# VIT_02s0025g01050 (UBC core domain-containing protein) in Vitis vinifera

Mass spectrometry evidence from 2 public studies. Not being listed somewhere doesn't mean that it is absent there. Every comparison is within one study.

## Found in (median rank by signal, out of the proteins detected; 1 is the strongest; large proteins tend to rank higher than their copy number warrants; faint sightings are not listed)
- leaf petiole (Vitis vinifera with Grapevine red blotch virus) [no. 580 of 4000 (1 study)]
- berry skin (Vitis vinifera with Vitis berlandieri with Vitis riparia) [no. 460 of 1000 (1 study)]
- berry skin [no. 510 of 1000 (1 study)]
- leaf petiole [no. 1000 of 3900 (1 study)]